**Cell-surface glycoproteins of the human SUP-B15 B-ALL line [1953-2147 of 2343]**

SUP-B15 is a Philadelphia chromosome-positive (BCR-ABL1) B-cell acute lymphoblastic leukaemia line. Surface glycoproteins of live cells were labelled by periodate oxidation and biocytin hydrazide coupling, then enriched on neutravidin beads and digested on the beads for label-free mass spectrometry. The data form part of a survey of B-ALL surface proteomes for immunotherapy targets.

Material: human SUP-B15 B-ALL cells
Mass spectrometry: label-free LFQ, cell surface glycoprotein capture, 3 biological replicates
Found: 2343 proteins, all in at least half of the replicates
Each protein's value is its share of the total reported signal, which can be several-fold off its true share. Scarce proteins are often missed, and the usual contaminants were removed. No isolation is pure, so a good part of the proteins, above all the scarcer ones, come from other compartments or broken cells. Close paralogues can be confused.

TPX2 Targeting protein for Xklp2 [Q9ULW0] — 13 ppm
STK38 Serine/threonine-protein kinase 38 [Q15208] — 13 ppm
MRPL50 Large ribosomal subunit protein mL50 [Q8N5N7] — 13 ppm, found in 2 of 3
MFSD6 Major facilitator superfamily domain-containing protein 6 [Q6ZSS7] — 13 ppm
NBAS NBAS subunit of NRZ tethering complex [A2RRP1] — 13 ppm
PRKAR2A cAMP-dependent protein kinase type II-alpha regulatory subunit [P13861] — 13 ppm
PSMD7 26S proteasome non-ATPase regulatory subunit 7 [P51665] — 12 ppm
ABCB10 ATP-binding cassette sub-family B member 10, mitochondrial [Q9NRK6] — 12 ppm
AAAS Aladin [Q9NRG9] — 12 ppm
CHEK1 Serine/threonine-protein kinase Chk1 [O14757] — 12 ppm
SLC35B2 Adenosine 3'-phospho 5'-phosphosulfate transporter 1 [Q8TB61] — 12 ppm, found in 2 of 3
DNAJC10 DnaJ homolog subfamily C member 10 [Q8IXB1] — 12 ppm, found in 2 of 3
ACTN1 Alpha-actinin-1 [P12814] — 12 ppm
LARS2 Leucine--tRNA ligase, mitochondrial [Q15031] — 12 ppm
BRCC3 Lys-63-specific deubiquitinase BRCC36 [P46736] — 12 ppm
S100A16 Protein S100-A16 [Q96FQ6] — 12 ppm
AKR1B1 Aldo-keto reductase family 1 member B1 [P15121] — 12 ppm
VPS51 Vacuolar protein sorting-associated protein 51 homolog [Q9UID3] — 12 ppm
ARPC2 Actin-related protein 2/3 complex subunit 2 [O15144] — 12 ppm
TMEM117 Transmembrane protein 117 [Q9H0C3] — 12 ppm
MCM3AP Germinal-center associated nuclear protein [O60318] — 12 ppm, found in 2 of 3
FCRLA Fc receptor-like A [Q7L513] — 12 ppm, found in 2 of 3
RNF2 E3 ubiquitin-protein ligase RING2 [Q99496] — 12 ppm
PLRG1 Pleiotropic regulator 1 [O43660] — 12 ppm
FYTTD1 UAP56-interacting factor [Q96QD9] — 12 ppm
HDAC3 Histone deacetylase 3 [O15379] — 12 ppm
PSMB1 Proteasome subunit beta type-1 [P20618] — 12 ppm
CNDP2 Cytosolic non-specific dipeptidase [Q96KP4] — 12 ppm
CD33 Myeloid cell surface antigen CD33 [P20138] — 12 ppm
MRPS23 Small ribosomal subunit protein mS23 [Q9Y3D9] — 12 ppm
LIG1 DNA ligase 1 [P18858] — 12 ppm
NOMO1 BOS complex subunit NOMO1 [Q15155] — 12 ppm
P3H1 Prolyl 3-hydroxylase 1 [Q32P28] — 12 ppm
APPL1 DCC-interacting protein 13-alpha [Q9UKG1] — 12 ppm
ARMC1 Armadillo repeat-containing protein 1 [Q9NVT9] — 12 ppm
GSDME Gasdermin-E [O60443] — 12 ppm, found in 2 of 3
BRD3 Bromodomain-containing protein 3 [Q15059] — 12 ppm
TPI1 Triosephosphate isomerase [P60174] — 12 ppm
CHTOP Chromatin target of PRMT1 protein [Q9Y3Y2] — 12 ppm
NSDHL Sterol-4-alpha-carboxylate 3-dehydrogenase, decarboxylating [Q15738] — 12 ppm
PSMD14 26S proteasome non-ATPase regulatory subunit 14 [O00487] — 12 ppm, found in 2 of 3
XPR1 Solute carrier family 53 member 1 [Q9UBH6] — 12 ppm
XPO7 Exportin-7 [Q9UIA9] — 12 ppm, found in 2 of 3
STMN1 Stathmin [P16949] — 12 ppm, found in 2 of 3
GAPVD1 GTPase-activating protein and VPS9 domain-containing protein 1 [Q14C86] — 12 ppm
HDLBP Vigilin [Q00341] — 12 ppm
PUS1 Pseudouridylate synthase 1 homolog [Q9Y606] — 12 ppm, found in 2 of 3
ZNF629 Zinc finger protein 629 [Q9UEG4] — 12 ppm
RSBN1L Lysine-specific demethylase RSBN1L [Q6PCB5] — 12 ppm
ETHE1 Persulfide dioxygenase ETHE1, mitochondrial [O95571] — 11 ppm, found in 2 of 3
OGA Protein O-GlcNAcase [O60502] — 11 ppm, found in 2 of 3
IRF4 Interferon regulatory factor 4 [Q15306] — 11 ppm
HPRT1 Hypoxanthine-guanine phosphoribosyltransferase [P00492] — 11 ppm
OGT UDP-N-acetylglucosamine--peptide N-acetylglucosaminyltransferase 110 kDa subunit [O15294] — 11 ppm, found in 2 of 3
MRPL45 Large ribosomal subunit protein mL45 [Q9BRJ2] — 11 ppm
TM9SF2 Transmembrane 9 superfamily member 2 [Q99805] — 11 ppm, found in 2 of 3
UBAC2 Ubiquitin-associated domain-containing protein 2 [Q8NBM4] — 11 ppm
FADS1 Acyl-CoA (8-3)-desaturase [O60427] — 11 ppm, found in 2 of 3
PITRM1 Presequence protease, mitochondrial [Q5JRX3] — 11 ppm
PROCR Endothelial protein C receptor [Q9UNN8] — 11 ppm
TBRG4 FAST kinase domain-containing protein 4 [Q969Z0] — 11 ppm
MICOS13 MICOS complex subunit MIC13 [Q5XKP0] — 11 ppm, found in 2 of 3
LIN7C Protein lin-7 homolog C [Q9NUP9] — 11 ppm
UPF2 Regulator of nonsense transcripts 2 [Q9HAU5] — 11 ppm
CDIPT CDP-diacylglycerol--inositol 3-phosphatidyltransferase [O14735] — 11 ppm, found in 2 of 3
EIF2B4 Translation initiation factor eIF2B subunit delta [Q9UI10] — 11 ppm
TMEM70 Transmembrane protein 70, mitochondrial [Q9BUB7] — 11 ppm, found in 2 of 3
TAOK1 Serine/threonine-protein kinase TAO1 [Q7L7X3] — 11 ppm
ACSF2 Medium-chain acyl-CoA ligase ACSF2, mitochondrial [Q96CM8] — 11 ppm, found in 2 of 3
TUBGCP3 Gamma-tubulin complex component 3 [Q96CW5] — 11 ppm, found in 2 of 3
ENDOD1 Endonuclease domain-containing 1 protein [O94919] — 11 ppm
RBM8A RNA-binding protein 8A [Q9Y5S9] — 11 ppm
AZGP1 Zinc-alpha-2-glycoprotein [P25311] — 11 ppm
ITCH E3 ubiquitin-protein ligase Itchy homolog [Q96J02] — 11 ppm, found in 2 of 3
MOV10 Helicase MOV-10 [Q9HCE1] — 11 ppm
WASHC5 WASH complex subunit 5 [Q12768] — 11 ppm, found in 2 of 3
SELENOF Selenoprotein F [O60613] — 11 ppm, found in 2 of 3
EIF2B5 Translation initiation factor eIF2B subunit epsilon [Q13144] — 11 ppm, found in 2 of 3
ADAM15 Disintegrin and metalloproteinase domain-containing protein 15 [Q13444] — 11 ppm
NDUFB6 NADH dehydrogenase [ubiquinone] 1 beta subcomplex subunit 6 [O95139] — 11 ppm
FAM210A Protein FAM210A [Q96ND0] — 11 ppm
ADGRL1 Adhesion G protein-coupled receptor L1 [O94910] — 11 ppm, found in 2 of 3
NEPRO Nucleolus and neural progenitor protein [Q6NW34] — 11 ppm
P2RX4 P2X purinoceptor 4 [Q99571] — 11 ppm, found in 2 of 3
PGAM1/PGAM2 Phosphoglycerate mutase 1 [P18669] — 11 ppm
SKP1 S-phase kinase-associated protein 1 [P63208] — 11 ppm, found in 2 of 3
TMEM59 Transmembrane protein 59 [Q9BXS4] — 11 ppm
CORO1C Coronin-1C [Q9ULV4] — 11 ppm, found in 2 of 3
RSRC1 Serine/Arginine-related protein 53 [Q96IZ7] — 11 ppm
AIP AH receptor-interacting protein [O00170] — 11 ppm
NDRG3 Protein NDRG3 [Q9UGV2] — 11 ppm
SRI Sorcin [P30626] — 11 ppm
CENPF Centromere protein F [P49454] — 11 ppm
MAT2B Methionine adenosyltransferase 2 subunit beta [Q9NZL9] — 11 ppm
FARP1 FERM, ARHGEF and pleckstrin domain-containing protein 1 [Q9Y4F1] — 11 ppm
MT-ND4 NADH-ubiquinone oxidoreductase chain 4 [P03905] — 10 ppm
PLSCR1 Phospholipid scramblase 1 [O15162] — 10 ppm
PDE7A High affinity 3',5'-cyclic-AMP phosphodiesterase 7A [Q13946] — 10 ppm
GBE1 1,4-alpha-glucan-branching enzyme [Q04446] — 10 ppm
EIF6 Eukaryotic translation initiation factor 6 [P56537] — 10 ppm
TPST2 Protein-tyrosine sulfotransferase 2 [O60704] — 10 ppm
POLDIP3 Polymerase delta-interacting protein 3 [Q9BY77] — 10 ppm
MTX2 Metaxin-2 [O75431] — 10 ppm
MTPN Myotrophin [P58546] — 10 ppm
CD69 Early activation antigen CD69 [Q07108] — 10 ppm
GEMIN4 Gem-associated protein 4 [P57678] — 10 ppm
KDM3B Lysine-specific demethylase 3B [Q7LBC6] — 10 ppm
PTPN2 Tyrosine-protein phosphatase non-receptor type 2 [P17706] — 10 ppm, found in 2 of 3
NTRK1 High affinity nerve growth factor receptor [P04629] — 10 ppm
ATP6AP2 Renin receptor [O75787] — 10 ppm
B3GALT6 Beta-1,3-galactosyltransferase 6 [Q96L58] — 10 ppm
SUGT1 Protein SGT1 homolog [Q9Y2Z0] — 10 ppm
WDR37 WD repeat-containing protein 37 [Q9Y2I8] — 10 ppm
CDK11B/CDK11A Cyclin-dependent kinase 11B [P21127] — 10 ppm
KNTC1 Kinetochore-associated protein 1 [P50748] — 10 ppm, found in 2 of 3
EIF4B Eukaryotic translation initiation factor 4B [P23588] — 10 ppm
WDR26 WD repeat-containing protein 26 [Q9H7D7] — 10 ppm, found in 2 of 3
MRPL23 Large ribosomal subunit protein uL23m [Q16540] — 10 ppm, found in 2 of 3
PRRC2C Protein PRRC2C [Q9Y520] — 10 ppm
CHMP4B Charged multivesicular body protein 4b [Q9H444] — 10 ppm
FANCI Fanconi anemia group I protein [Q9NVI1] — 10 ppm, found in 2 of 3
ACOX1 Peroxisomal acyl-coenzyme A oxidase 1 [Q15067] — 10 ppm
BCKDHA 2-oxoisovalerate dehydrogenase subunit alpha, mitochondrial [P12694] — 9.9 ppm, found in 2 of 3
DDX56 Probable ATP-dependent RNA helicase DDX56 [Q9NY93] — 9.9 ppm, found in 2 of 3
EED Polycomb protein EED [O75530] — 9.9 ppm, found in 2 of 3
EDC4 Enhancer of mRNA-decapping protein 4 [Q6P2E9] — 9.9 ppm, found in 2 of 3
TBL3 Transducin beta-like protein 3 [Q12788] — 9.9 ppm, found in 2 of 3
DNTTIP2 Deoxynucleotidyltransferase terminal-interacting protein 2 [Q5QJE6] — 9.8 ppm, found in 2 of 3
ASPM Abnormal spindle-like microcephaly-associated protein [Q8IZT6] — 9.8 ppm
RAB5A Ras-related protein Rab-5A [P20339] — 9.8 ppm
ZMYM2 Zinc finger MYM-type protein 2 [Q9UBW7] — 9.7 ppm
SMARCD1 SWI/SNF-related matrix-associated actin-dependent regulator of chromatin subfamily D member 1 [Q96GM5] — 9.7 ppm
SMU1 WD40 repeat-containing protein SMU1 [Q2TAY7] — 9.7 ppm, found in 2 of 3
ACADSB Short/branched chain specific acyl-CoA dehydrogenase, mitochondrial [P45954] — 9.7 ppm, found in 2 of 3
DDX31 ATP-dependent DNA helicase DDX31 [Q9H8H2] — 9.6 ppm, found in 2 of 3
THOC5 THO complex subunit 5 [Q13769] — 9.5 ppm
CPSF3 Cleavage and polyadenylation specificity factor subunit 3 [Q9UKF6] — 9.5 ppm
EMC2 ER membrane protein complex subunit 2 [Q15006] — 9.5 ppm
PPA2 Inorganic pyrophosphatase 2, mitochondrial [Q9H2U2] — 9.4 ppm, found in 2 of 3
UBA5 Ubiquitin-like modifier-activating enzyme 5 [Q9GZZ9] — 9.4 ppm
CUL1 Cullin-1 [Q13616] — 9.3 ppm, found in 2 of 3
NAGA Alpha-N-acetylgalactosaminidase [P17050] — 9.3 ppm
CTHRC1 Collagen triple helix repeat-containing protein 1 [Q96CG8] — 9.2 ppm
SPTLC2 Serine palmitoyltransferase 2 [O15270] — 9.2 ppm
B4GALT1 Beta-1,4-galactosyltransferase 1 [P15291] — 9.2 ppm, found in 2 of 3
ITGB1BP1 Integrin beta-1-binding protein 1 [O14713] — 9.2 ppm
POLR2E DNA-directed RNA polymerases I, II, and III subunit RPABC1 [P19388] — 9.2 ppm
RASA3 Ras GTPase-activating protein 3 [Q14644] — 9.2 ppm, found in 2 of 3
PDCD6 Programmed cell death protein 6 [O75340] — 9.2 ppm, found in 2 of 3
LRCH3 DISP complex protein LRCH3 [Q96II8] — 9.1 ppm, found in 2 of 3
PRKRA Interferon-inducible double-stranded RNA-dependent protein kinase activator A [O75569] — 9.1 ppm, found in 2 of 3
TASOR Protein TASOR [Q9UK61] — 9.1 ppm, found in 2 of 3
HTRA2 Serine protease HTRA2, mitochondrial [O43464] — 9 ppm
ST6GAL1 Beta-galactoside alpha-2,6-sialyltransferase 1 [P15907] — 9 ppm
NME2/NME2P1 Nucleoside diphosphate kinase B [P22392] — 9 ppm
PTPRCAP Protein tyrosine phosphatase receptor type C-associated protein [Q14761] — 8.9 ppm, found in 2 of 3
PSMD8 26S proteasome non-ATPase regulatory subunit 8 [P48556] — 8.9 ppm
PTPN1 Tyrosine-protein phosphatase non-receptor type 1 [P18031] — 8.9 ppm, found in 2 of 3
ATL2 Atlastin-2 [Q8NHH9] — 8.9 ppm
GAK Cyclin-G-associated kinase [O14976] — 8.8 ppm, found in 2 of 3
RHOT1 Mitochondrial Rho GTPase 1 [Q8IXI2] — 8.8 ppm, found in 2 of 3
RAP1GDS1 Rap1 GTPase-GDP dissociation stimulator 1 [P52306] — 8.8 ppm
KLC1 Kinesin light chain 1 [Q07866] — 8.8 ppm, found in 2 of 3
PIGU GPI-anchor transamidase component PIGU [Q9H490] — 8.8 ppm
TIMM21 Mitochondrial import inner membrane translocase subunit Tim21 [Q9BVV7] — 8.6 ppm
USP39 Ubiquitin carboxyl-terminal hydrolase 39 [Q53GS9] — 8.6 ppm
SRP9 Signal recognition particle 9 kDa protein [P49458] — 8.6 ppm, found in 2 of 3
RNASET2 Ribonuclease T2 [O00584] — 8.6 ppm, found in 2 of 3
JAK3 Tyrosine-protein kinase JAK3 [P52333] — 8.5 ppm
FUBP3 Far upstream element-binding protein 3 [Q96I24] — 8.5 ppm, found in 2 of 3
TBC1D4 TBC1 domain family member 4 [O60343] — 8.5 ppm
ARHGAP17 Rho GTPase-activating protein 17 [Q68EM7] — 8.5 ppm
STAT5A Signal transducer and activator of transcription 5A [P42229] — 8.4 ppm
CWC22 Pre-mRNA-splicing factor CWC22 homolog [Q9HCG8] — 8.4 ppm, found in 2 of 3
ATP6V1B2 V-type proton ATPase subunit B, brain isoform [P21281] — 8.4 ppm
RAI14 Ankycorbin [Q9P0K7] — 8.4 ppm
YIPF2 Protein YIPF2 [Q9BWQ6] — 8.4 ppm, found in 2 of 3
CHORDC1 Cysteine and histidine-rich domain-containing protein 1 [Q9UHD1] — 8.4 ppm
KIAA0319L Dyslexia-associated protein KIAA0319-like protein [Q8IZA0] — 8.3 ppm
RSPRY1 RING finger and SPRY domain-containing protein 1 [Q96DX4] — 8.3 ppm, found in 2 of 3
PSD3 PH and SEC7 domain-containing protein 3 [Q9NYI0] — 8.3 ppm, found in 2 of 3
CXXC1 CXXC-type zinc finger protein 1 [Q9P0U4] — 8.3 ppm
PARP14 Protein mono-ADP-ribosyltransferase PARP14 [Q460N5] — 8.3 ppm
EIF2B3 Translation initiation factor eIF2B subunit gamma [Q9NR50] — 8.2 ppm, found in 2 of 3
FKBP15 FK506-binding protein 15 [Q5T1M5] — 8.2 ppm
KIFC1 Kinesin-like protein KIFC1 [Q9BW19] — 8.2 ppm
TMEM126B Complex I assembly factor TMEM126B, mitochondrial [Q8IUX1] — 8.2 ppm
TSPAN4 Tetraspanin-4 [O14817] — 8.2 ppm
DGLUCY D-glutamate cyclase, mitochondrial [Q7Z3D6] — 8.1 ppm
TOM1 Target of Myb1 membrane trafficking protein [O60784] — 8.1 ppm
LRRC47 Leucine-rich repeat-containing protein 47 [Q8N1G4] — 8.1 ppm
MRPL27 Large ribosomal subunit protein bL27m [Q9P0M9] — 8 ppm
BCAT1 Branched-chain-amino-acid aminotransferase, cytosolic [P54687] — 8 ppm
CRKL Crk-like protein [P46109] — 8 ppm, found in 2 of 3
SCAF4 SR-related and CTD-associated factor 4 [O95104] — 7.9 ppm, found in 2 of 3